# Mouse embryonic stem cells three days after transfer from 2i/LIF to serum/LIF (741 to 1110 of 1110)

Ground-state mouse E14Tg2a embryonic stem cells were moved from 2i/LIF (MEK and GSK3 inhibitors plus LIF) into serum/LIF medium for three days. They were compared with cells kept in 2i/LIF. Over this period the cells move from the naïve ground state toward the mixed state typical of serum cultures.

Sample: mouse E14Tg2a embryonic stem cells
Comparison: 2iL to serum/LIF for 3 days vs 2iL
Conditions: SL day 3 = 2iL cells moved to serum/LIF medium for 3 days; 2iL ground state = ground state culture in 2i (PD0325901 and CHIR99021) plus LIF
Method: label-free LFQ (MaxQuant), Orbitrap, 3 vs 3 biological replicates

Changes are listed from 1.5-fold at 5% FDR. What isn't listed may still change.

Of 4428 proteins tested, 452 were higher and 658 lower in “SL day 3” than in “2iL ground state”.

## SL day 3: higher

| gene | protein | fold | consistent replicates |
| --- | --- | --- | --- |
| Gart | Trifunctional purine biosynthetic protein adenosine-3 | 1.6x | 3/3 |
| Golt1b | Vesicle transport protein GOT1B | 1.6x | 3/3 |
| Shcbp1 | SHC SH2 domain-binding protein 1 | 1.6x | 3/3 |
| Pcyox1l | Prenylcysteine oxidase 1-like | 1.6x | 3/3 |
| Ykt6 | Synaptobrevin homolog YKT6 | 1.6x | 3/3 |
| Ttc27 | Tetratricopeptide repeat protein 27 | 1.6x | 3/3 |
| Steap3 | Metalloreductase STEAP3 | 1.6x | 2/2 |
| Mcam | Cell surface glycoprotein MUC18 | 1.6x | 3/3 |
| Myo1c | Unconventional myosin-Ic | 1.6x | 3/3 |
| Ubr1 | E3 ubiquitin-protein ligase UBR1 | 1.6x | 3/3 |
| Utp14a | U3 small nucleolar RNA-associated protein 14 homolog A | 1.6x | 3/3 |
| Lsg1 | Large subunit GTPase 1 homolog | 1.6x | 3/3 |
| Tma16 | Translation machinery-associated protein 16 | 1.6x | 3/3 |
| Ubqln1 | Ubiquilin-1 | 1.6x | 3/3 |
| Rttn | Rotatin | 1.6x | 3/3 |
| Chka | Choline kinase alpha | 1.6x | 3/3 |
| Stmn1 | Stathmin | 1.6x | 3/3 |
| Inppl1 | Phosphatidylinositol 3,4,5-trisphosphate 5-phosphatase 2 | 1.6x | 3/3 |
| Cops6 | COP9 signalosome complex subunit 6 | 1.6x | 3/3 |
| Kif20b | Kinesin-like protein KIF20B | 1.6x | 3/3 |
| Slc2a1 | Solute carrier family 2, facilitated glucose transporter member 1 | 1.6x | 3/3 |
| Eif6 | Eukaryotic translation initiation factor 6 | 1.6x | 3/3 |
| Uhrf1 | E3 ubiquitin-protein ligase UHRF1 | 1.6x | 3/3 |
| Hspb1 | Heat shock protein beta-1 | 1.6x | 3/3 |
| Arhgap35 | Rho GTPase-activating protein 35 | 1.6x | 3/3 |
| Gemin5 | Gem-associated protein 5 | 1.6x | 3/3 |
| Naa25 | N-alpha-acetyltransferase 25, NatB auxiliary subunit | 1.6x | 3/3 |
| Morf4l2 | Mortality factor 4-like protein 2 | 1.6x | 3/3 |
| Fgd1 | FYVE, RhoGEF and PH domain-containing protein 1 | 1.6x | 3/3 |
| Mrpl24 | Large ribosomal subunit protein uL24m | 1.6x | 3/3 |
| Armc6 | Armadillo repeat-containing protein 6 | 1.6x | 3/3 |
| Sfn | 14-3-3 protein sigma | 1.6x | 3/3 |
| Denr | Density-regulated protein | 1.6x | 3/3 |
| Rpl30 | Large ribosomal subunit protein eL30 | 1.6x | 3/3 |
| Acsl4 | Long-chain-fatty-acid--CoA ligase 4 | 1.6x | 3/3 |
| Commd5 | COMM domain-containing protein 5 | 1.6x | 2/2 |
| Hsd17b11 | Estradiol 17-beta-dehydrogenase 11 | 1.6x | 3/3 |
| Zmym2 | Zinc finger MYM-type protein 2 | 1.6x | 3/3 |
| Polr2l | DNA-directed RNA polymerases I, II, and III subunit RPABC5 | 1.6x | 3/3 |
| Dus2 | tRNA-dihydrouridine(20) synthase [NAD(P)+]-like | 1.6x | 3/3 |
| Rmnd5a | E3 ubiquitin-protein ligase RMND5A | 1.6x | 3/3 |
| Ppp1r8 | Nuclear inhibitor of protein phosphatase 1 | 1.6x | 3/3 |
| Hspa1b/Hspa1a | Heat shock 70 kDa protein 1B | 1.6x | 3/3 |
| Rab23 | Ras-related protein Rab-23 | 1.6x | 3/3 |
| Rrp12 | RRP12-like protein | 1.6x | 3/3 |
| Polr3g | DNA-directed RNA polymerase III subunit RPC7 | 1.6x | 3/3 |
| Ampd2 | AMP deaminase 2 | 1.6x | 3/3 |
| Med14 | Mediator of RNA polymerase II transcription subunit 14 | 1.6x | 3/3 |
| Mat2a | S-adenosylmethionine synthase isoform type-2 | 1.6x | 3/3 |
| Ube4b | Ubiquitin conjugation factor E4 B | 1.6x | 3/3 |
| Myef2 | Myelin expression factor 2 | 1.6x | 3/3 |
| Polrmt | DNA-directed RNA polymerase, mitochondrial | 1.5x | 3/3 |
| Nsun2 | RNA cytosine C(5)-methyltransferase NSUN2 | 1.5x | 3/3 |
| Csrp2 | Cysteine and glycine-rich protein 2 | 1.5x | 3/3 |
| Suds3 | Sin3 histone deacetylase corepressor complex component SDS3 | 1.5x | 3/3 |
| Wdr3 | WD repeat-containing protein 3 | 1.5x | 3/3 |
| Arhgef1 | Rho guanine nucleotide exchange factor 1 | 1.5x | 3/3 |
| Txlng | Gamma-taxilin | 1.5x | 3/3 |
| Dstn | Destrin | 1.5x | 3/3 |
| Slc3a2 | Amino acid transporter heavy chain SLC3A2 | 1.5x | 3/3 |
| Atl3 | Atlastin-3 | 1.5x | 3/3 |
| Mcat | Malonyl-CoA-acyl carrier protein transacylase, mitochondrial | 1.5x | 3/3 |
| Ctps1 | CTP synthase 1 | 1.5x | 3/3 |
| Gapvd1 | GTPase-activating protein and VPS9 domain-containing protein 1 | 1.5x | 3/3 |
| Rsu1 | Ras suppressor protein 1 | 1.5x | 3/3 |
| Mrpl53 | Large ribosomal subunit protein mL53 | 1.5x | 3/3 |
| Znf462 | Zinc finger protein 462 | 1.5x | 3/3 |
| Plcb4 | 1-phosphatidylinositol 4,5-bisphosphate phosphodiesterase | 1.5x | 3/3 |
| Serpinh1 | Serpin H1 | 1.5x | 3/3 |
| Hsph1 | Heat shock protein 105 kDa | 1.5x | 3/3 |
| Rwdd1 | RWD domain-containing protein 1 | 1.5x | 3/3 |
| Eef1b | Elongation factor 1-beta | 1.5x | 3/3 |
| Prmt1 | Protein arginine N-methyltransferase 1 | 1.5x | 3/3 |
| Chaf1a | Chromatin assembly factor 1 subunit A | 1.5x | 3/3 |
| Rangap1 | Ran GTPase-activating protein 1 | 1.5x | 3/3 |
| Heatr3 | HEAT repeat-containing protein 3 | 1.5x | 3/3 |
| Racgap1 | Rac GTPase-activating protein 1 | 1.5x | 3/3 |
| Tle4/Tle1 | Transducin-like enhancer protein 4 | 1.5x | 3/3 |
| Pdcd11 | Protein RRP5 homolog | 1.5x | 3/3 |
| Me2 | NAD-dependent malic enzyme, mitochondrial | 1.5x | 3/3 |
| Znf281 | Zinc finger protein 281 | 1.5x | 3/3 |
| Ipo5 | Importin-5 | 1.5x | 3/3 |
| Ccz1 | Vacuolar fusion protein CCZ1 homolog | 1.5x | 3/3 |
| Usp36 | Ubiquitin carboxyl-terminal hydrolase 36 | 1.5x | 3/3 |
| Tns3 | Tensin-3 | 1.5x | 3/3 |
| Mest | Mesoderm-specific transcript protein | 1.5x | 2/2 |
| Ddx10 | Probable ATP-dependent RNA helicase DDX10 | 1.5x | 3/3 |
| Dus3l | tRNA-dihydrouridine(47) synthase [NAD(P)(+)]-like | 1.5x | 3/3 |
| Ldb1 | LIM domain-binding protein 1 | 1.5x | 3/3 |
| Clns1a | Methylosome subunit pICln | 1.5x | 3/3 |
| Cdc123 | Translation initiation factor eIF2 assembly protein | 1.5x | 3/3 |

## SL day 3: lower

| gene | name | fold | consistent replicates |
| --- | --- | --- | --- |
| Nefm | Neurofilament medium polypeptide | 1.9x | 3/3 |
| Tmppe | Transmembrane protein with metallophosphoesterase domain | 1.9x | 3/3 |
| Khdc3 | KH domain-containing protein 3 | 1.9x | 3/3 |
| Nid1 | Nidogen-1 | 1.9x | 3/3 |
| Myo1e | Unconventional myosin-Ie | 1.9x | 3/3 |
| Wdr5 | WD repeat-containing protein 5 | 1.9x | 3/3 |
| Bcl10 | B-cell lymphoma/leukemia 10 | 1.9x | 2/2 |
| Cnpy3 | Protein canopy homolog 3 | 1.9x | 3/3 |
| Maged2 | Melanoma-associated antigen D1 | 1.9x | 3/3 |
| Echs1 | Enoyl-CoA hydratase, mitochondrial | 1.9x | 3/3 |
| Tor1aip2 | Torsin-1A-interacting protein 2 | 1.9x | 3/3 |
| Uba1y | Ubiquitin-like modifier-activating enzyme 1 Y | 1.9x | 2/2 |
| Klhl22 | Kelch-like protein 22 | 1.9x | 3/3 |
| Chchd10 | Coiled-coil-helix-coiled-coil-helix domain containing 10 | 1.9x | 3/3 |
| Irf2bp2 | Interferon regulatory factor 2-binding protein 2 | 1.9x | 3/3 |
| Efhd2 | EF-hand domain-containing protein D2 | 1.9x | 3/3 |
| Plin3 | Perilipin-3 | 1.9x | 3/3 |
| Ankmy2 | Ankyrin repeat and MYND domain-containing protein 2 | 1.9x | 3/3 |
| Tsen34 | tRNA-splicing endonuclease subunit Sen34 | 1.9x | 2/2 |
| Psme1 | Proteasome activator complex subunit 1 | 1.9x | 3/3 |
| Psme2 | Proteasome activator complex subunit 2 | 1.9x | 3/3 |
| Zfx | Zinc finger X-chromosomal protein | 1.9x | 3/3 |
| Glrx | Glutaredoxin-1 | 1.9x | 3/3 |
| Ptpn6 | Tyrosine-protein phosphatase non-receptor type 6 | 1.9x | 3/3 |
| Ufl1 | E3 UFM1-protein ligase 1 | 1.9x | 3/3 |
| Tmem41b | Transmembrane protein 41B | 1.9x | 3/3 |
| Dock7 | Dedicator of cytokinesis protein 7 | 1.9x | 3/3 |
| Prep | Prolyl endopeptidase | 1.9x | 3/3 |
| Mafg | Transcription factor MafG | 1.9x | 3/3 |
| Akr7a2 | Aflatoxin B1 aldehyde reductase member 2 | 1.9x | 3/3 |
| Stag1 | Cohesin subunit SA-1 | 1.9x | 3/3 |
| Brcc3 | Lys-63-specific deubiquitinase BRCC36 | 1.9x | 3/3 |
| Tmem201 | Transmembrane protein 201 | 1.9x | 3/3 |
| Arfgap3 | ADP-ribosylation factor GTPase-activating protein 3 | 1.9x | 3/3 |
| Hmgcl | Hydroxymethylglutaryl-CoA lyase, mitochondrial | 1.9x | 2/2 |
| Rnh1 | Ribonuclease inhibitor | 1.9x | 3/3 |
| Stam | Signal transducing adapter molecule 1 | 1.9x | 3/3 |
| Elp4 | Elongator complex protein 4 | 1.9x | 3/3 |
| Smim26 | Gene model 561, (NCBI) | 1.9x | 2/2 |
| Phyh | Phytanoyl-CoA dioxygenase, peroxisomal | 1.9x | 2/2 |
| Ddah2 | Putative hydrolase DDAH2 | 1.9x | 3/3 |
| Ccdc88a | Girdin | 1.9x | 2/2 |
| Glrx5 | Glutaredoxin-related protein 5, mitochondrial | 1.9x | 3/3 |
| Acaa1a/Acaa1b | 3-ketoacyl-CoA thiolase A, peroxisomal | 1.8x | 3/3 |
| Wdr91 | WD repeat-containing protein 91 | 1.8x | 3/3 |
| Gnb2/Gnb4 | Guanine nucleotide-binding protein G(I)/G(S)/G(T) subunit beta-2 | 1.8x | 3/3 |
| Brd4 | Bromodomain-containing protein 4 | 1.8x | 3/3 |
| Dhcr7 | 7-dehydrocholesterol reductase | 1.8x | 3/3 |
| Dis3l2 | DIS3-like exonuclease 2 | 1.8x | 3/3 |
| Mob1b/Mob1a | MOB kinase activator 1B | 1.8x | 3/3 |
| Srcap | Snf2-related CREBBP activator protein | 1.8x | 3/3 |
| Nutf2 | Nuclear transport factor 2 | 1.8x | 3/3 |
| Acads | Short-chain specific acyl-CoA dehydrogenase, mitochondrial | 1.8x | 3/3 |
| Gsta4 | Glutathione S-transferase A4 | 1.8x | 3/3 |
| Coasy | Bifunctional coenzyme A synthase | 1.8x | 3/3 |
| Gtf2h1 | General transcription factor IIH subunit 1 | 1.8x | 3/3 |
| Mov10 | Putative helicase MOV-10 | 1.8x | 3/3 |
| Nup210 | Nuclear pore membrane glycoprotein 210 | 1.8x | 3/3 |
| Kdm2b | Lysine-specific demethylase 2B | 1.8x | 3/3 |
| Gstm1 | Glutathione S-transferase Mu 1 | 1.8x | 3/3 |
| Cald1 | Caldesmon 1 | 1.8x | 3/3 |
| Bid | BH3-interacting domain death agonist | 1.8x | 2/2 |
| Snap29 | Synaptosomal-associated protein 29 | 1.8x | 3/3 |
| Arih2 | E3 ubiquitin-protein ligase ARIH2 | 1.8x | 3/3 |
| Oga | Protein O-GlcNAcase | 1.8x | 3/3 |
| Ercc4 | DNA repair endonuclease XPF | 1.8x | 3/3 |
| Adar | Double-stranded RNA-specific adenosine deaminase | 1.8x | 2/2 |
| Vps35l | VPS35 endosomal protein-sorting factor-like | 1.8x | 3/3 |
| Tpm4 | Tropomyosin alpha-4 chain | 1.8x | 3/3 |
| Gak | Cyclin-G-associated kinase | 1.8x | 3/3 |
| Cenpv | Centromere protein V | 1.8x | 3/3 |
| Banf1 | Barrier-to-autointegration factor | 1.8x | 3/3 |
| Cfl2 | Cofilin-2 | 1.8x | 3/3 |
| Arl8a | ADP-ribosylation factor-like protein 8A | 1.8x | 3/3 |
| Pip4k2c | Phosphatidylinositol 5-phosphate 4-kinase type-2 gamma | 1.8x | 3/3 |
| Vim | Vimentin | 1.8x | 3/3 |
| Ndufa12 | NADH dehydrogenase [ubiquinone] 1 alpha subcomplex subunit 12 | 1.8x | 3/3 |
| Calu | Calumenin | 1.8x | 3/3 |
| Ublcp1 | Ubiquitin-like domain-containing CTD phosphatase 1 | 1.8x | 3/3 |
| Sdhb | Succinate dehydrogenase [ubiquinone] iron-sulfur subunit, mitochondrial | 1.8x | 3/3 |
| Lsm8 | U6 snRNA-associated Sm-like protein LSm8 | 1.8x | 3/3 |
| Cyrib | CYFIP-related Rac1 interactor B | 1.8x | 3/3 |
| Brca1 | Breast cancer type 1 susceptibility protein homolog | 1.8x | 3/3 |
| Ergic3 | Endoplasmic reticulum-Golgi intermediate compartment protein 3 | 1.8x | 3/3 |
| Anp32a | Acidic leucine-rich nuclear phosphoprotein 32 family member A | 1.8x | 3/3 |
| Terf2 | Telomeric repeat-binding factor 2 | 1.8x | 3/3 |
| Rbm22 | Pre-mRNA-splicing factor RBM22 | 1.8x | 3/3 |
| Ergic2 | Endoplasmic reticulum-Golgi intermediate compartment protein 2 | 1.7x | 2/2 |
| Ntan1 | Protein N-terminal asparagine amidohydrolase | 1.7x | 3/3 |
| Srpk2 | SRSF protein kinase 2 | 1.7x | 3/3 |
| Dera | Deoxyribose-phosphate aldolase | 1.7x | 3/3 |
| Tpp1 | Tripeptidyl-peptidase 1 | 1.7x | 3/3 |
| Irf2bpl | Probable E3 ubiquitin-protein ligase IRF2BPL | 1.7x | 3/3 |
| Fh | Fumarate hydratase, mitochondrial | 1.7x | 3/3 |
| Septin9 | Septin-9 | 1.7x | 3/3 |
| Kgd4 | Alpha-ketoglutarate dehydrogenase component 4 | 1.7x | 3/3 |
| Inip | SOSS complex subunit C | 1.7x | 3/3 |
| Isy1 | Pre-mRNA-splicing factor ISY1 homolog | 1.7x | 3/3 |
| Rab18 | Ras-related protein Rab-18 | 1.7x | 3/3 |
| Plcb3 | 1-phosphatidylinositol 4,5-bisphosphate phosphodiesterase beta-3 | 1.7x | 3/3 |
| Apool | MICOS complex subunit Mic27 | 1.7x | 3/3 |
| Kyat3 | Kynurenine--oxoglutarate transaminase 3 | 1.7x | 3/3 |
| Dennd10 | DENN domain-containing protein 10 | 1.7x | 3/3 |
| Rnf7 | RING-box protein 2 | 1.7x | 3/3 |
| Gcdh | Glutaryl-CoA dehydrogenase, mitochondrial | 1.7x | 3/3 |
| Sh3glb2 | Endophilin-B2 | 1.7x | 2/2 |
| Stx8 | Syntaxin-8 | 1.7x | 3/3 |
| Mtch1 | Mitochondrial carrier homolog 1 | 1.7x | 3/3 |
| Ogdhl | 2-oxoglutarate dehydrogenase-like, mitochondrial | 1.7x | 3/3 |
| Rab4b | Ras-related protein Rab-4B | 1.7x | 2/2 |
| Tpd52 | Tumor protein D52 | 1.7x | 3/3 |
| Aak1 | AP2-associated protein kinase 1 | 1.7x | 3/3 |
| Slc25a1 | Tricarboxylate transport protein, mitochondrial | 1.7x | 3/3 |
| Acsl3 | Fatty acid CoA ligase Acsl3 | 1.7x | 3/3 |
| Fto | Alpha-ketoglutarate-dependent dioxygenase FTO | 1.7x | 3/3 |
| Fmr1 | Fragile X messenger ribonucleoprotein 1 | 1.7x | 3/3 |
| Nanp | N-acylneuraminate-9-phosphatase | 1.7x | 2/2 |
| Galnt7 | N-acetylgalactosaminyltransferase 7 | 1.7x | 3/3 |
| Cast | Calpastatin | 1.7x | 3/3 |
| Map4 | Microtubule-associated protein 4 | 1.7x | 3/3 |
| Lsm2 | U6 snRNA-associated Sm-like protein LSm2 | 1.7x | 3/3 |
| Rnaseh2a | Ribonuclease H2 subunit A | 1.7x | 3/3 |
| Rabl6 | Rab-like protein 6 | 1.7x | 2/2 |
| Atp6v1f | V-type proton ATPase subunit F | 1.7x | 3/3 |
| Pus1 | Pseudouridylate synthase 1 homolog | 1.7x | 3/3 |
| Fiz1 | Flt3-interacting zinc finger protein 1 | 1.7x | 2/2 |
| Cyc1 | Cytochrome c1, heme protein, mitochondrial | 1.7x | 3/3 |
| Wdr62 | WD repeat-containing protein 62 | 1.7x | 2/2 |
| Slc27a3 | Long-chain fatty acid transport protein 3 | 1.7x | 3/3 |
| Atad2b | ATPase family, AAA domain containing 2B | 1.7x | 3/3 |
| Fdft1 | Squalene synthase | 1.7x | 3/3 |
| Igf2bp2 | Insulin-like growth factor 2 mRNA-binding protein 2 | 1.7x | 3/3 |
| Bcas3 | BCAS3 microtubule associated cell migration factor | 1.7x | 3/3 |
| Tubb2b | Tubulin beta-2B chain | 1.7x | 3/3 |
| Dync1li2 | Cytoplasmic dynein 1 light intermediate chain 2 | 1.7x | 2/2 |
| Tmf1 | TATA element modulatory factor | 1.7x | 2/2 |
| Pdxk | Pyridoxal kinase | 1.7x | 3/3 |
| Trmt112 | Multifunctional methyltransferase subunit TRM112-like protein | 1.7x | 3/3 |
| Dynlrb1 | Dynein light chain roadblock-type 1 | 1.7x | 3/3 |
| Rbbp9 | Serine hydrolase RBBP9 | 1.7x | 2/2 |
| Prrc2b | Protein PRRC2B | 1.7x | 3/3 |
| Marcksl1 | MARCKS-related protein | 1.7x | 2/2 |
| Arl3 | ADP-ribosylation factor-like protein 3 | 1.7x | 3/3 |
| Rtn4 | Reticulon-4 | 1.7x | 3/3 |
| Dnajb1 | DnaJ homolog subfamily B member 1 | 1.7x | 3/3 |
| Trappc12 | Trafficking protein particle complex subunit 12 | 1.7x | 3/3 |
| Brk1 | Protein BRICK1 | 1.7x | 2/2 |
| Hras | GTPase HRas | 1.7x | 3/3 |
| Mrpl43 | Large ribosomal subunit protein mL43 | 1.7x | 3/3 |
| Pir | Pirin | 1.7x | 3/3 |
| Vps51 | Vacuolar protein sorting-associated protein 51 homolog | 1.7x | 3/3 |
| Rnaseh2b | Ribonuclease H2 subunit B | 1.7x | 3/3 |
| Impa1 | Inositol monophosphatase 1 | 1.7x | 3/3 |
| Acadm | Medium-chain specific acyl-CoA dehydrogenase, mitochondrial | 1.7x | 3/3 |
| BC005624 | Splicing factor C9orf78 homolog | 1.6x | 3/3 |
| Ddx17 | Probable ATP-dependent RNA helicase DDX17 | 1.6x | 3/3 |
| Pwwp3a | PWWP domain-containing DNA repair factor 3A | 1.6x | 3/3 |
| Hsd17b8 | (3R)-3-hydroxyacyl-CoA dehydrogenase | 1.6x | 3/3 |
| Fnbp1 | Formin-binding protein 1 | 1.6x | 2/2 |
| Etfa | Electron transfer flavoprotein subunit alpha, mitochondrial | 1.6x | 3/3 |
| Grtp1 | Growth hormone-regulated TBC protein 1 | 1.6x | 3/3 |
| Myo1b | Unconventional myosin-Ib | 1.6x | 3/3 |
| Eps15 | Epidermal growth factor receptor substrate 15 | 1.6x | 3/3 |
| Spcs2 | Signal peptidase complex subunit 2 | 1.6x | 3/3 |
| Myo9b | Unconventional myosin-IXb | 1.6x | 3/3 |
| Sh3bgrl3 | SH3 domain-binding glutamic acid-rich-like protein 3 | 1.6x | 3/3 |
| Qdpr | Dihydropteridine reductase | 1.6x | 3/3 |
| Fnbp1l | Formin-binding protein 1-like | 1.6x | 3/3 |
| Brd9 | Bromodomain-containing protein 9 | 1.6x | 3/3 |
| Srrm1 | Serine/arginine repetitive matrix protein 1 | 1.6x | 3/3 |
| Ddt | D-dopachrome decarboxylase | 1.6x | 3/3 |
| Med29 | Mediator of RNA polymerase II transcription subunit 29 | 1.6x | 3/3 |
| Csnk2b | Casein kinase II subunit beta | 1.6x | 3/3 |
| Wdr37 | WD repeat-containing protein 37 | 1.6x | 3/3 |
| Mme | Neprilysin | 1.6x | 3/3 |
| Mogs | Mannosyl-oligosaccharide glucosidase | 1.6x | 3/3 |
| Mrps16 | Small ribosomal subunit protein bS16m | 1.6x | 3/3 |
| Nsmce4a | Non-structural maintenance of chromosomes element 4 | 1.6x | 3/3 |
| Acsl1 | Long-chain-fatty-acid--CoA ligase 1 | 1.6x | 3/3 |
| Zc2hc1a | Zinc finger C2HC domain-containing protein 1A | 1.6x | 3/3 |
| Ulk1 | Serine/threonine-protein kinase ULK1 | 1.6x | 3/3 |
| Nipsnap3b | Protein NipSnap homolog 3B | 1.6x | 3/3 |
| Terf1 | Telomeric repeat-binding factor 1 | 1.6x | 3/3 |
| Timm13 | Mitochondrial import inner membrane translocase subunit Tim13 | 1.6x | 3/3 |
| Gtf3c2 | General transcription factor 3C polypeptide 2 | 1.6x | 3/3 |
| Znf516 | Zinc finger protein 516 | 1.6x | 3/3 |
| Ccs | Copper chaperone for superoxide dismutase | 1.6x | 3/3 |
| Csk | Tyrosine-protein kinase CSK | 1.6x | 3/3 |
| Zfand1 | AN1-type zinc finger protein 1 | 1.6x | 3/3 |
| Uqcrb | Cytochrome b-c1 complex subunit 7 | 1.6x | 3/3 |
| Hus1 | Checkpoint protein HUS1 | 1.6x | 3/3 |
| Mrps2 | Small ribosomal subunit protein uS2m | 1.6x | 3/3 |
| Tsen54 | tRNA-splicing endonuclease subunit Sen54 | 1.6x | 3/3 |
| Smg6 | Telomerase-binding protein EST1A | 1.6x | 3/3 |
| Txnrd1 | Thioredoxin reductase 1, cytoplasmic | 1.6x | 3/3 |
| Gpi | Glucose-6-phosphate isomerase | 1.6x | 3/3 |
| Cnot7 | CCR4-NOT transcription complex subunit 7 | 1.6x | 3/3 |
| Akap12 | A-kinase anchor protein 12 | 1.6x | 3/3 |
| Mrps21 | Small ribosomal subunit protein bS21m | 1.6x | 3/3 |
| Commd4 | COMM domain-containing protein 4 | 1.6x | 2/2 |
| Cog6 | Conserved oligomeric Golgi complex subunit 6 | 1.6x | 2/2 |
| Atp5mg | ATP synthase F(0) complex subunit g, mitochondrial | 1.6x | 3/3 |
| Raver1 | Ribonucleoprotein PTB-binding 1 | 1.6x | 3/3 |
| Naxe | NAD(P)H-hydrate epimerase | 1.6x | 3/3 |
| Ccnt1 | Cyclin-T1 | 1.6x | 3/3 |
| Gorasp2 | Golgi reassembly-stacking protein 2 | 1.6x | 3/3 |
| Acat2 | Acetyl-CoA acetyltransferase, cytosolic | 1.6x | 3/3 |
| Acly | ATP-citrate synthase | 1.6x | 3/3 |
| Mydgf | Myeloid-derived growth factor | 1.6x | 3/3 |
| Cope | Coatomer subunit epsilon | 1.6x | 3/3 |
| Gga1 | ADP-ribosylation factor-binding protein GGA1 | 1.6x | 3/3 |
| Prkag1 | 5'-AMP-activated protein kinase subunit gamma-1 | 1.6x | 3/3 |
| Elavl2/Elavl4 | ELAV-like protein 2 | 1.6x | 3/3 |
| Thap11 | THAP domain-containing protein 11 | 1.6x | 3/3 |
| Scamp2 | Secretory carrier-associated membrane protein 2 | 1.6x | 3/3 |
| Alkbh5 | RNA demethylase ALKBH5 | 1.6x | 3/3 |
| Erlin2 | Erlin-2 | 1.6x | 3/3 |
| Dus1l | tRNA-dihydrouridine(16/17) synthase [NAD(P)(+)]-like | 1.6x | 3/3 |
| Hgs | Hepatocyte growth factor-regulated tyrosine kinase substrate | 1.6x | 3/3 |
| Cog5 | Conserved oligomeric Golgi complex subunit 5 | 1.6x | 3/3 |
| Pank2 | Pantothenate kinase 2, mitochondrial | 1.6x | 3/3 |
| Clasp2 | CLIP-associating protein 2 | 1.6x | 3/3 |
| Tecr | Very-long-chain enoyl-CoA reductase | 1.6x | 3/3 |
| Sdha | Succinate dehydrogenase [ubiquinone] flavoprotein subunit, mitochondrial | 1.6x | 3/3 |
| Asph | Aspartyl/asparaginyl beta-hydroxylase | 1.6x | 3/3 |
| Cyb5b | Cytochrome b5 type B | 1.6x | 3/3 |
| Tmem165 | Putative divalent cation/proton antiporter TMEM165 | 1.6x | 3/3 |
| Slc25a20 | Mitochondrial carnitine/acylcarnitine carrier protein | 1.6x | 3/3 |
| Ncbp3 | Nuclear cap-binding protein subunit 3 | 1.5x | 3/3 |
| Etfb | Electron transfer flavoprotein subunit beta | 1.5x | 3/3 |
| Nucks1 | Nuclear ubiquitous casein and cyclin-dependent kinase substrate 1 | 1.5x | 3/3 |
| Casp7 | Caspase-7 | 1.5x | 3/3 |
| Tmem87a | Transmembrane protein 87A | 1.5x | 3/3 |
| Pold1 | DNA polymerase delta catalytic subunit | 1.5x | 3/3 |
| Aacs | Acetoacetyl-CoA synthetase | 1.5x | 3/3 |
| Tmed10 | Transmembrane emp24 domain-containing protein 10 | 1.5x | 3/3 |
| Foxp4 | Forkhead box protein P4 | 1.5x | 3/3 |
| Aco2 | Aconitate hydratase, mitochondrial | 1.5x | 3/3 |
| Golga2 | Golgin subfamily A member 2 | 1.5x | 3/3 |
| Esd | S-formylglutathione hydrolase | 1.5x | 3/3 |
| Aldh16a1 | Aldehyde dehydrogenase family 16 member A1 | 1.5x | 3/3 |
| Grhpr | Glyoxylate reductase/hydroxypyruvate reductase | 1.5x | 3/3 |
| Pcca | Propionyl-CoA carboxylase alpha chain, mitochondrial | 1.5x | 3/3 |
| Pls3 | Plastin-3 | 1.5x | 3/3 |
| Aim2 | Interferon-inducible protein AIM2 | 1.5x | 3/3 |
| Ppp1r2 | Protein phosphatase inhibitor 2 | 1.5x | 3/3 |
| Mt-Cyb | Cytochrome b | 1.5x | 3/3 |
| Oard1 | ADP-ribose glycohydrolase OARD1 | 1.5x | 3/3 |
| Vwa5a | von Willebrand factor A domain-containing protein 5A | 1.5x | 3/3 |
| Ints10 | Integrator complex subunit 10 | 1.5x | 3/3 |
| Mtf2 | Metal-response element-binding transcription factor 2 | 1.5x | 3/3 |
| Mien1 | Migration and invasion enhancer 1 | 1.5x | 3/3 |
| Dnajc10 | DnaJ homolog subfamily C member 10 | 1.5x | 3/3 |
| Nelfcd | Negative elongation factor D | 1.5x | 3/3 |
| Rab8a | Ras-related protein Rab-8A | 1.5x | 3/3 |
| Brwd1 | Bromodomain and WD repeat-containing protein 1 | 1.5x | 3/3 |
| Uggt1 | UDP-glucose:glycoprotein glucosyltransferase 1 | 1.5x | 3/3 |
| Fbxo6 | F-box only protein 6 | 1.5x | 3/3 |
| Anapc2 | Anaphase-promoting complex subunit 2 | 1.5x | 3/3 |
| Maz | Maz protein | 1.5x | 3/3 |
| Pus10 | tRNA pseudouridine synthase Pus10 | 1.5x | 3/3 |
| Glyr1 | Cytokine-like nuclear factor N-PAC | 1.5x | 3/3 |
| Asl | Argininosuccinate lyase | 1.5x | 3/3 |
| Mindy1 | Ubiquitin carboxyl-terminal hydrolase MINDY-1 | 1.5x | 3/3 |
| Dhtkd1 | 2-oxoadipate dehydrogenase complex component E1 | 1.5x | 3/3 |
| Plekha7 | Pleckstrin homology domain-containing family A member 7 | 1.5x | 3/3 |
| Cap1 | Adenylyl cyclase-associated protein 1 | 1.5x | 3/3 |
| Tuba1c | Tubulin alpha-1C chain | 1.5x | 3/3 |
| Apeh | Acylamino-acid-releasing enzyme | 1.5x | 3/3 |
| Ubl5 | Ubiquitin-like protein 5 | 1.5x | 3/3 |
| Usp48 | Ubiquitin carboxyl-terminal hydrolase 48 | 1.5x | 3/3 |
| Commd1 | COMM domain-containing protein 1 | 1.5x | 3/3 |
| Slc1a5 | Neutral amino acid transporter B(0) | 1.5x | 3/3 |
| Fkbp3 | Peptidyl-prolyl cis-trans isomerase FKBP3 | 1.5x | 3/3 |
| Uqcrc1 | Cytochrome b-c1 complex subunit 1, mitochondrial | 1.5x | 3/3 |
| Cdc37l1 | Hsp90 co-chaperone Cdc37-like 1 | 1.5x | 3/3 |
| Hccs | Holocytochrome c-type synthase | 1.5x | 3/3 |
| H2az1/H2az2 | Histone H2A.Z | 1.5x | 3/3 |
| Iqgap1 | Ras GTPase-activating-like protein IQGAP1 | 1.5x | 3/3 |